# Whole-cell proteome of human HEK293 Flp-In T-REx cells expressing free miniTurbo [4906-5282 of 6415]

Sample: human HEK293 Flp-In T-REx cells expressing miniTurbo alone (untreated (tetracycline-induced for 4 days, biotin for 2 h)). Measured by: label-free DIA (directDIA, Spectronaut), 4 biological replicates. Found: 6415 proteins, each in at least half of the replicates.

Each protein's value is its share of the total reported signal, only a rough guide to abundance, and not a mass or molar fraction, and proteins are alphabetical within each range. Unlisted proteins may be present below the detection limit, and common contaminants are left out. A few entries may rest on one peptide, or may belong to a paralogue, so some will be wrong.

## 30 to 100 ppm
ABCB1
ABCB8
ABLIM1
ACAP2
ADA
ADAT2
ADGRE5
ADGRL2
AHCTF1
AKAP10
ALKBH3
ANAPC11
ANKRD13A
ANKRD28
ANKS1A
AP3M2
APLP2
APOBEC3F
ARF3
ARFIP2
ARHGAP10
ARHGAP19
ARHGAP5
ARHGEF16
ARID1B
ARID3B
ARMH3
ATAD5
ATG101
ATG13
ATG4C
ATP2C1
ATP6V1G1
ATPAF2
ATRX
BAG1
BAZ1A
BAZ1B
BCL2L11
BORCS7
BSDC1
C11orf68
C19orf47
CACUL1
CAMK1
CASP9
CCDC137
CCDC138
CCDC50
CCNB2
CCNC
CCNDBP1
CCNY
CDC42BPB
CDC42EP1
CDCA2
CDCA7L
CDCA8
CDYL
CENPM
CEP85
CEP97
CFAP36
CIBAR1
CIR1
CIZ1
CLCC1
CLGN
CNOT6
COA1
COL14A1
COL2A1
COL6A1
CRELD1
CTDSPL2
CYB5R4
CYHR1
CYP20A1
DAGLB
DCAF15
DCAF6
DDX11
DDX19B
DENND6A
DHRS11
DHRS13
DIAPH3
DNAJC13
DNAJC5
DNMBP
DOCK11
DOCK4
DPP8
DROSHA
DSC2
DSN1
DST
DVL2
DYNC2I2
EAF1
EAPP
ECE1
EEFSEC
EFL1
EIPR1
ENTR1
EPHX4
ERCC6L
ERICH1
ERLEC1
FAM83D
FBXO5
FBXO9
FEM1B
FGFR1/FGFR4/FGFR3
FHIT
FIGNL1
FPGT
FYN
GAB1
GCC2
GFER
GHDC
GIT2
GNAQ
GNG4
GOLGA5
GPAT4
GPATCH1
GPATCH4
GPATCH8
GTF2H1
GTPBP2
GTPBP6
H1-2
HEATR6
HERC2
HMGN5
HOXB6
HSD17B8
HSPA12A
HYCC1
ING4
INPP5K
INTS1
INTS2
INTS6
IQSEC1
ITGA8
ITM2B
JUN
KCTD9
KDM2B
KDM6A
KIF1C
KIF7
KIFAP3
KLHDC4
KLHL26
KMT2D
L3MBTL3
LARP6
LZTR1
MAGI1
MALT1
MAN2C1
MAP1A
MAP2K5
MAP3K4
MAP3K7
MAPK13
MAPKAPK2
MARK3
MARS2
MASTL
MCUB
MED16
MED24
MED25
MED8
MET
METTL14
METTL15
MGAT1
MIA2
MIB1
MINK1
MIOS
MMS22L
MPHOSPH8
MPP7
MRPL51
MSRA
MSRB3
MTFR1
MTFR2
MYO18A
NaN
NBEA
NCOA6
NEK3
NEMP1
NF2
NFIA
NFIB
NFKB2
NGDN
NHEJ1
NISCH
NKAP
NOA1
NOL10
NOL12
NOVA1/NOVA2
NPTX1
NRDE2
NRM
NSD2
NSRP1
NUDT9
NUMB
NUS1
ODR4
ORC6
OSBPL1A
OTUD7B
PAK1IP1
PAN3
PANK1
PCCA
PCGF6
PCNT
PDE4DIP
PEX3
PFKFB2
PIAS1
PIP5K1A
PKP4
PLCG2
PLEKHF2
PLXNA2
PMS1
POFUT2
POGLUT1
POLG
POP5
PPHLN1
PPM1L
PPP1R11
PPP1R14A
PPP1R9B
PPP3CC
PRKCD
PRKCH
PRKG1
PRMT7
PROSER1
PRUNE1
PSRC1
PTCD1
PTP4A2
PTPN13
PTPRK
PXK
PXMP2
PYROXD1
Uncharacterized protein FLJ45252 (Q6ZSR9)
RAB3D
RAB3IP
RABEPK
RAD54L2
RAPH1
RBM19
RBM4B
RBM6
RECQL5
RHOB
RICTOR
RNF123
RNF138
RNF5
RPS26
RTN1
SALL2
SASS6
SAV1
SCAND1
SCML1
SEC11C
SERINC1
SFXN3
SGK3
SIRT3
SIX4
SLAIN1
SLC25A14
SLC27A2
SLC39A6
SLC44A2
SLU7
SMARCA1
SMARCA2
SMYD3
SNX30
SOD2
SPAST
SPATS2L
SPEN
SPRTN
SRFBP1
SRSF8
STAM2
STAT2
STEAP3
STIM1
SYF2
SYNJ1
SYNRG
TAB2
TADA1
TADA2B
TAF5
TCEAL5/TCEAL6/TCEAL3
TCTN3
TEDC1
TGOLN2
TMEM106B
TMEM192
TMEM38B
TMF1
TMLHE
TONSL
TOP3A
TPD52L1
TRAF3IP1
TRAFD1
TRAPPC11
TRAPPC12
TRAPPC6A
TRIM9
TRIO
TSC2
TTC27
TTI1
UGGT2
UHRF2
UNK
UPRT
USP1
USP28
UTP6
VAV2
VCPIP1
VPS11
VPS37A
VPS37B
VTI1A
WASHC2A
WDR47
WDR75
WDR91
WWP2
YOD1
ZBTB10
ZC3H7A
ZCCHC8
ZCCHC9
ZFC3H1
ZFYVE19
ZGPAT
ZMYM2
ZMYM3
ZNF460
ZNF579
ZNF629
ZNF703
ZSWIM8